# RHTO_06504 (Beta-lactamase-like protein), Rhodotorula toruloides

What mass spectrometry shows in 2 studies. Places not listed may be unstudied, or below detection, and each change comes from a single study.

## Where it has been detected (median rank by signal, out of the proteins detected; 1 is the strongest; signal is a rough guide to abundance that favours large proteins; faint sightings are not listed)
cultured cells  rank 930 of 2600 (2 studies, 730 to 1100)

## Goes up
Rhodotorula toruloides cells grown on xylose in batch bioreactors; 120 h stationary phase vs 48 h exponential phase: 3.1x (n=3)
Rhodotorula toruloides cells grown on xylose in batch bioreactors; 168 h late stationary phase vs 48 h exponential phase: 3.5x (n=3)